## Galnt17 – Polypeptide N-acetylgalactosaminyltransferase, Rattus norvegicus [A0A096MJF8]

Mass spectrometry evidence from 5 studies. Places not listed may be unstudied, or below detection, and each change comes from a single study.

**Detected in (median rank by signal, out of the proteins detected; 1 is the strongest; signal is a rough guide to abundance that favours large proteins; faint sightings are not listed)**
- cerebellum molecular layer	rank 3100 of 5100 (1 study)
- spinal cord	rank 4600 of 7100 (1 study)
- hippocampus	rank 5100 of 8500 (2 studies, 4400 to 5900)
- bone marrow mesenchymal stromal cells	rank 4800 of 7300 (1 study)